## C7 (Complement component C7), Macaca mulatta

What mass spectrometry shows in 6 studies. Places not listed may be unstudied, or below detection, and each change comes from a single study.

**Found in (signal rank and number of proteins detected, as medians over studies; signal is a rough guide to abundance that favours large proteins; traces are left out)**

- cerebrospinal fluid | #34 of 750 (1 study)
- seminal plasma | #65 of 1600 (1 study)
- lung | #1200 of 6200 (1 study)
- cecum | #1800 of 6500 (1 study)
- kidney | #1900 of 5900 (1 study)
- skin of back | #2000 of 5300 (1 study)
- thyroid gland | #2600 of 5000 (1 study)

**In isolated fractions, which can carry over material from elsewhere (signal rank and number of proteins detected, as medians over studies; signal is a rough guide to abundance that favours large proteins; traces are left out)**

- blood plasma, depleted of abundant proteins | #39 of 300 (1 study)
- amniotic fluid, depleted of abundant proteins | #110 of 1300 (1 study)

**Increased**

- rejection ongoing vs surviving non-rejected graft, in aqueous humor of rhesus macaques with porcine corneal xenografts: 1.5x (n=5)